# Glycine max LOC100793485 Eukaryotic translation initiation factor 3 subunit I [I1J582]

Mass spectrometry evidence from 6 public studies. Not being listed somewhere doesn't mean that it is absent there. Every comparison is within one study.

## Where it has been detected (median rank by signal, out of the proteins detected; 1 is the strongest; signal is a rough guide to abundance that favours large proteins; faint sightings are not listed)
- radicle  #560 of 3100 (1 study)
- leaf  #1100 of 4500 (2 studies, 980 to 1200)
- alternative protein food  #1400 of 4300 (1 study)
- seed  #1400 of 3500 (1 study)
- root  #2300 of 5500 (1 study)